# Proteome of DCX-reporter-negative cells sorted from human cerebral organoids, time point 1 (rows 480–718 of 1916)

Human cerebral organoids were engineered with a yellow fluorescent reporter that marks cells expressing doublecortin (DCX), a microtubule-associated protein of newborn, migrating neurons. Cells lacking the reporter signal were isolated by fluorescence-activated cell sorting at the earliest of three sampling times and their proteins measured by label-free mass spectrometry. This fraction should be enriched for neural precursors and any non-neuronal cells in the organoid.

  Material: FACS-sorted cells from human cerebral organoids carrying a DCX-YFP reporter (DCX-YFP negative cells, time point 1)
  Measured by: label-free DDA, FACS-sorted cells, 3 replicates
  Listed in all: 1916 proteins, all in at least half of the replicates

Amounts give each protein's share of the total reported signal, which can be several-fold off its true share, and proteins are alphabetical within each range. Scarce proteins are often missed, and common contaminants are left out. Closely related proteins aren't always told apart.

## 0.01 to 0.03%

| gene | accession | name |
| --- | --- | --- |
| ABAT | P80404 | 4-aminobutyrate aminotransferase, mitochondrial |
| ACIN1 | Q9UKV3 | Apoptotic chromatin condensation inducer in the nucleus |
| ACLY | P53396 | ATP-citrate synthase |
| ACO2 | Q99798 | Aconitate hydratase, mitochondrial |
| ACTL6A | O96019 | Actin-like protein 6A |
| ACTN1 | P12814 | Alpha-actinin-1 |
| ACTR2 | P61160 | Actin-related protein 2 |
| ACTR3 | P61158 | Actin-related protein 3 |
| AHNAK | Q09666 | Neuroblast differentiation-associated protein AHNAK |
| AKR1A1 | P14550 | Aldo-keto reductase family 1 member A1 |
| AKR1B1 | P15121 | Aldo-keto reductase family 1 member B1 |
| AKR7A2 | O43488 | Aflatoxin B1 aldehyde reductase member 2 |
| ALDH18A1 | P54886 | Delta-1-pyrroline-5-carboxylate synthase |
| ALDH2 | P05091 | Aldehyde dehydrogenase, mitochondrial |
| API5 | Q9BZZ5 | Apoptosis inhibitor 5 |
| ARPC1A | Q92747 | Actin-related protein 2/3 complex subunit 1A |
| ARPC4 | P59998 | Actin-related protein 2/3 complex subunit 4 |
| ATP5F1C | P36542 | ATP synthase F(1) complex subunit gamma, mitochondrial |
| ATP5IF1 | Q9UII2 | ATPase inhibitor, mitochondrial |
| ATP5PD | O75947 | ATP synthase peripheral stalk subunit d, mitochondrial |
| BASP1 | P80723 | Brain acid soluble protein 1 |
| BUB3 | O43684 | Mitotic checkpoint protein BUB3 |
| C1QBP | Q07021 | Complement component 1 Q subcomponent-binding protein, mitochondrial |
| CAPRIN1 | Q14444 | Caprin-1 |
| CAPZA2 | P47755 | F-actin-capping protein subunit alpha-2 |
| CAPZB | B1AK87 | F-actin-capping protein subunit beta |
| CARHSP1 | Q9Y2V2 | Calcium-regulated heat-stable protein 1 |
| CBR1 | P16152 | Carbonyl reductase [NADPH] 1 |
| CDC42 | P60953 | Cell division control protein 42 homolog |
| CDC5L | Q99459 | Cell division cycle 5-like protein |
| CNBP | P62633 | CCHC-type zinc finger nucleic acid binding protein |
| CNDP2 | Q96KP4 | Cytosolic non-specific dipeptidase |
| CNN2 | Q99439 | Calponin-2 |
| CNN3 | Q15417 | Calponin-3 |
| COPA | P53621 | Coatomer subunit alpha |
| COPB1 | P53618 | Coatomer subunit beta |
| COPB2 | P35606 | Coatomer subunit beta' |
| COPE | O14579 | Coatomer subunit epsilon |
| COPZ1 | P61923 | Coatomer subunit zeta-1 |
| COX5A | P20674 | Cytochrome c oxidase subunit 5A, mitochondrial |
| COX6B1 | P14854 | Cytochrome c oxidase subunit 6B1 |
| CPNE1 | Q99829 | Copine-1 |
| CPSF6 | Q16630 | Cleavage and polyadenylation specificity factor subunit 6 |
| CRKL | P46109 | Crk-like protein |
| CS | O75390 | Citrate synthase, mitochondrial |
| CSNK2A1/CSNK2A3 | P68400 | Casein kinase II subunit alpha |
| CTBP1 | Q13363 | C-terminal-binding protein 1 |
| CTNNB1 | P35222 | Catenin beta-1 |
| CTSD | P07339 | Cathepsin D |
| DAZAP1 | Q96EP5 | DAZ-associated protein 1 |
| DCTN2 | Q13561 | Dynactin subunit 2 |
| DECR1 | Q16698 | 2,4-dienoyl-CoA reductase [(3E)-enoyl-CoA-producing], mitochondrial |
| DLD | P09622 | Dihydrolipoyl dehydrogenase, mitochondrial |
| DMD | P11532 | Dystrophin |
| DNAJA1 | P31689 | DnaJ homolog subfamily A member 1 |
| DNAJC8 | O75937 | DnaJ homolog subfamily C member 8 |
| DNAJC9 | Q8WXX5 | DnaJ homolog subfamily C member 9 |
| DSTN | P60981 | Destrin |
| DUT | P33316 | Deoxyuridine 5'-triphosphate nucleotidohydrolase, mitochondrial |
| ECH1 | Q13011 | Delta(3,5)-Delta(2,4)-dienoyl-CoA isomerase, mitochondrial |
| ECHS1 | P30084 | Enoyl-CoA hydratase, mitochondrial |
| EIF1 | P41567 | Eukaryotic translation initiation factor 1 |
| EIF2S3/EIF2S3B | P41091 | Eukaryotic translation initiation factor 2 subunit 3 |
| EIF3B | P55884 | Eukaryotic translation initiation factor 3 subunit B |
| EIF3C/EIF3CL | Q99613 | Eukaryotic translation initiation factor 3 subunit C |
| EIF3D | O15371 | Eukaryotic translation initiation factor 3 subunit D |
| EIF3G | O75821 | Eukaryotic translation initiation factor 3 subunit G |
| EIF3L | Q9Y262 | Eukaryotic translation initiation factor 3 subunit L |
| EIF4H | Q15056 | Eukaryotic translation initiation factor 4H |
| EPRS1 | P07814 | Bifunctional glutamate/proline--tRNA ligase |
| EWSR1 | Q01844 | RNA-binding protein EWS |
| FABP7 | O15540 | Fatty acid-binding protein, brain |
| FAU | P62861 | Ubiquitin-like FUBI-ribosomal protein eS30 fusion protein |
| FBL | P22087 | rRNA 2'-O-methyltransferase fibrillarin |
| FEN1 | P39748 | Flap endonuclease 1 |
| FH | P07954 | Fumarate hydratase, mitochondrial |
| FHL1 | Q5JXI8 | Four and a half LIM domains protein 1 |
| FKBP10 | Q96AY3 | Peptidyl-prolyl cis-trans isomerase FKBP10 |
| GARS1 | P41250 | Glycine--tRNA ligase |
| GART | P22102 | Trifunctional purine biosynthetic protein adenosine-3 |
| GGH | Q92820 | Gamma-glutamyl hydrolase |
| GLRX3 | O76003 | Glutaredoxin-3 |
| GLUD1/GLUD2 | P00367 | Glutamate dehydrogenase 1, mitochondrial |
| GNB2 | P62879 | Guanine nucleotide-binding protein G(I)/G(S)/G(T) subunit beta-2 |
| GRHPR | Q9UBQ7 | Glyoxylate reductase/hydroxypyruvate reductase |
| GSPT1 | P15170 | Eukaryotic peptide chain release factor GTP-binding subunit ERF3A |
| GSTM1/GSTM4 | P09488 | Glutathione S-transferase Mu 1 |
| GSTM2 | P28161 | Glutathione S-transferase Mu 2 |
| H1-0 | P07305 | Histone H1.0 |
| HACD3 | Q9P035 | Very-long-chain (3R)-3-hydroxyacyl-CoA dehydratase 3 |
| HADH | Q16836 | Hydroxyacyl-coenzyme A dehydrogenase, mitochondrial |
| HADHA | P40939 | Trifunctional enzyme subunit alpha, mitochondrial |
| HDAC2/HDAC1 | Q92769 | Histone deacetylase 2 |
| HNRNPUL1 | Q9BUJ2 | Heterogeneous nuclear ribonucleoprotein U-like protein 1 |
| HP1BP3 | Q5SSJ5 | Heterochromatin protein 1-binding protein 3 |
| HSD17B12 | Q53GQ0 | Very-long-chain 3-oxoacyl-CoA reductase |
| IARS1 | P41252 | Isoleucine--tRNA ligase, cytoplasmic |
| IMMT | Q16891 | MICOS complex subunit MIC60 |
| IPO7 | O95373 | Importin-7 |
| KCTD12 | Q96CX2 | BTB/POZ domain-containing protein KCTD12 |
| KRT18 | P05783 | Keratin, type I cytoskeletal 18 |
| KRT19 | P08727 | Keratin, type I cytoskeletal 19 |
| KTN1 | Q86UP2 | Kinectin |
| LRPPRC | P42704 | Leucine-rich PPR motif-containing protein, mitochondrial |
| LRRC59 | Q96AG4 | Leucine-rich repeat-containing protein 59 |
| LSM8 | O95777 | U6 snRNA-associated Sm-like protein LSm8 |
| LUC7L2 | Q9Y383 | Putative RNA-binding protein Luc7-like 2 |
| LUC7L3 | O95232 | Luc7-like protein 3 |
| MANF | P55145 | Mesencephalic astrocyte-derived neurotrophic factor |
| MAP4 | P27816 | Microtubule-associated protein 4 |
| MARCKS | P29966 | Myristoylated alanine-rich C-kinase substrate |
| MAT2B | Q9NZL9 | Methionine adenosyltransferase 2 subunit beta |
| MCM5 | P33992 | DNA replication licensing factor MCM5 |
| MYEF2 | Q9P2K5 | Myelin expression factor 2 |
| NEDD8 | Q15843 | Ubiquitin-like protein NEDD8 |
| NIPSNAP1 | Q9BPW8 | Protein NipSnap homolog 1 |
| NOP56 | O00567 | Nucleolar protein 56 |
| NSFL1C | Q9UNZ2 | NSFL1 cofactor p47 |
| NUDC | Q9Y266 | Nuclear migration protein nudC |
| NUDT5 | Q9UKK9 | ADP-sugar pyrophosphatase |
| NUTF2 | P61970 | Nuclear transport factor 2 |
| PABPC4 | Q13310 | Polyadenylate-binding protein 4 |
| PAFAH1B1 | P43034 | Platelet-activating factor acetylhydrolase IB subunit beta |
| PAFAH1B2 | P68402 | Platelet-activating factor acetylhydrolase IB subunit alpha2 |
| PCYOX1 | Q9UHG3 | Prenylcysteine oxidase 1 |
| PDCD6IP | Q8WUM4 | Programmed cell death 6-interacting protein |
| PDS5B | Q9NTI5 | Sister chromatid cohesion protein PDS5 homolog B |
| PFAS | O15067 | Phosphoribosylformylglycinamidine synthase |
| PFKL | P17858 | ATP-dependent 6-phosphofructokinase, liver type |
| PFN2 | C9J0J7 | Profilin |
| PGLS | O95336 | 6-phosphogluconolactonase |
| PLEC | Q15149 | Plectin |
| PLIN3 | O60664 | Perilipin-3 |
| PNN | Q9H307 | Pinin |
| PPA1 | Q15181 | Inorganic pyrophosphatase |
| PPP2CA/PPP2CB | P67775 | Serine/threonine-protein phosphatase 2A catalytic subunit alpha isoform |
| PRKCSH | P14314 | Glucosidase 2 subunit beta |
| PRMT1 | Q99873 | Protein arginine N-methyltransferase 1 |
| PRPS1 | P60891 | Ribose-phosphate pyrophosphokinase 1 |
| PSMB1 | P20618 | Proteasome subunit beta type-1 |
| PSMB3 | P49720 | Proteasome subunit beta type-3 |
| PSMB5 | P28074 | Proteasome subunit beta type-5 |
| PSMB6 | P28072 | Proteasome subunit beta type-6 |
| PSMC2 | P35998 | 26S proteasome regulatory subunit 7 |
| PSMC5 | P62195 | 26S proteasome regulatory subunit 8 |
| PSMC6 | P62333 | 26S proteasome regulatory subunit 10B |
| PSMD13 | Q9UNM6 | 26S proteasome non-ATPase regulatory subunit 13 |
| PSMD2 | Q13200 | 26S proteasome non-ATPase regulatory subunit 2 |
| PSMD4 | P55036 | 26S proteasome non-ATPase regulatory subunit 4 |
| PSMD7 | P51665 | 26S proteasome non-ATPase regulatory subunit 7 |
| PSME1 | Q06323 | Proteasome activator complex subunit 1 |
| PSME3 | P61289 | Proteasome activator complex subunit 3 |
| QARS1 | P47897 | Glutamine--tRNA ligase |
| RAB5C | P51148 | Ras-related protein Rab-5C |
| RAB6A | P20340 | Ras-related protein Rab-6A |
| RAP1B/RAP1A/RAP1BL | P61224 | Ras-related protein Rap-1b |
| RARS1 | P54136 | Arginine--tRNA ligase, cytoplasmic |
| RDX | P35241 | Radixin |
| RHOA/RHOC | P61586 | Transforming protein RhoA |
| RNH1 | P13489 | Ribonuclease inhibitor |
| RO60 | P10155 | RNA-binding protein RO60 |
| RPA3 | P35244 | Replication protein A 14 kDa subunit |
| RPL10 | P27635 | Large ribosomal subunit protein uL16 |
| RPL10A | P62906 | Large ribosomal subunit protein uL1 |
| RPL13A | P40429 | Large ribosomal subunit protein uL13 |
| RPL14 | P50914 | Large ribosomal subunit protein eL14 |
| RPL18A | Q02543 | Large ribosomal subunit protein eL20 |
| RPL21 | P46778 | Large ribosomal subunit protein eL21 |
| RPL23 | P62829 | Large ribosomal subunit protein uL14 |
| RPL24 | P83731 | Large ribosomal subunit protein eL24 |
| RPL26/RPL26L1 | P61254 | Large ribosomal subunit protein uL24 |
| RPL32 | P62910 | Large ribosomal subunit protein eL32 |
| RPL7 | P18124 | Large ribosomal subunit protein uL30 |
| RPS23 | P62266 | Small ribosomal subunit protein uS12 |
| RPS26/RPS26P11 | P62854 | Small ribosomal subunit protein eS26 |
| RPS6 | P62753 | Small ribosomal subunit protein eS6 |
| RPS9 | P46781 | Small ribosomal subunit protein uS4 |
| RRM1 | P23921 | Ribonucleoside-diphosphate reductase large subunit |
| SAE1 | Q9UBE0 | SUMO-activating enzyme subunit 1 |
| SARS1 | P49591 | Serine--tRNA ligase, cytoplasmic |
| SCRN1 | Q12765 | Secernin-1 |
| SEPHS1 | P49903 | Selenide, water dikinase 1 |
| SERBP1 | Q8NC51 | SERPINE1 mRNA-binding protein 1 |
| SF1 | Q15637 | Splicing factor 1 |
| SF3B6 | Q9Y3B4 | Splicing factor 3B subunit 6 |
| SFXN1 | Q9H9B4 | Sideroflexin-1 |
| SGTA | O43765 | Small glutamine-rich tetratricopeptide repeat-containing protein alpha |
| SKP1 | P63208 | S-phase kinase-associated protein 1 |
| SLC25A3 | Q00325 | Solute carrier family 25 member 3 |
| SMARCA4 | P51532 | SWI/SNF-related matrix-associated actin-dependent regulator of chromatin subfamily A member 4 |
| SMARCC1 | Q92922 | SWI/SNF complex subunit SMARCC1 |
| SMARCE1 | Q969G3 | SWI/SNF-related matrix-associated actin-dependent regulator of chromatin subfamily E member 1 |
| SMC1A | Q14683 | Structural maintenance of chromosomes protein 1A |
| SMC3 | Q9UQE7 | Structural maintenance of chromosomes protein 3 |
| SMU1 | Q2TAY7 | WD40 repeat-containing protein SMU1 |
| SNRNP70 | P08621 | U1 small nuclear ribonucleoprotein 70 kDa |
| SNRPA | P09012 | U1 small nuclear ribonucleoprotein A |
| SNRPC | P09234 | U1 small nuclear ribonucleoprotein C |
| SNRPD1 | P62314 | Small nuclear ribonucleoprotein Sm D1 |
| SNRPE | P62304 | Small nuclear ribonucleoprotein E |
| SNU13 | P55769 | NHP2-like protein 1 |
| SOD2 | P04179 | Superoxide dismutase [Mn], mitochondrial |
| SRI | P30626 | Sorcin |
| SRRM2 | Q9UQ35 | Serine/arginine repetitive matrix protein 2 |
| SRRT | Q9BXP5 | Serrate RNA effector molecule homolog |
| SRSF11 | Q05519 | Serine/arginine-rich splicing factor 11 |
| SRSF6 | Q13247 | Serine/arginine-rich splicing factor 6 |
| STOML2 | Q9UJZ1 | Stomatin-like protein 2, mitochondrial |
| SUB1 | P53999 | Activated RNA polymerase II transcriptional coactivator p15 |
| TAF15 | Q92804 | TATA-binding protein-associated factor 2N |
| TBCB | Q99426 | Tubulin-folding cofactor B |
| TCERG1 | O14776 | Transcription elongation regulator 1 |
| THRAP3 | Q9Y2W1 | Thyroid hormone receptor-associated protein 3 |
| TLN1 | Q9Y490 | Talin-1 |
| TMED10 | P49755 | Transmembrane emp24 domain-containing protein 10 |
| TMEM43 | Q9BTV4 | Transmembrane protein 43 |
| TNPO1 | Q92973 | Transportin-1 |
| TOP1 | P11387 | DNA topoisomerase 1 |
| TPBG | Q13641 | Trophoblast glycoprotein |
| TPM1 | P09493 | Tropomyosin alpha-1 chain |
| TRA2A | Q13595 | Transformer-2 protein homolog alpha |
| TRAP1 | Q12931 | Heat shock protein 75 kDa, mitochondrial |
| TRMT112 | Q9UI30 | Multifunctional methyltransferase subunit TRM112-like protein |
| TSN | Q15631 | Translin |
| TTN | Q8WZ42 | Titin |
| TXNDC5 | Q8NBS9 | Thioredoxin domain-containing protein 5 |
| U2AF1/U2AF1L4 | Q01081 | Splicing factor U2AF 35 kDa subunit |
| UBTF | P17480 | Nucleolar transcription factor 1 |
| UQCRC1 | P31930 | Cytochrome b-c1 complex subunit 1, mitochondrial |
| UQCRC2 | P22695 | Cytochrome b-c1 complex subunit 2, mitochondrial |
| USP7 | Q93009 | Ubiquitin carboxyl-terminal hydrolase 7 |
| VCL | P18206 | Vinculin |
| VDAC3 | Q9Y277 | Non-selective voltage-gated ion channel VDAC3 |
| VPS35 | Q96QK1 | Vacuolar protein sorting-associated protein 35 |
| WDR1 | O75083 | WD repeat-containing protein 1 |
| XPO5 | Q9HAV4 | Exportin-5 |
| YARS1 | P54577 | Tyrosine--tRNA ligase, cytoplasmic |
| YBX1/YBX3 | P67809 | Y-box-binding protein 1 |
| YWHAB | P31946 | 14-3-3 protein beta/alpha |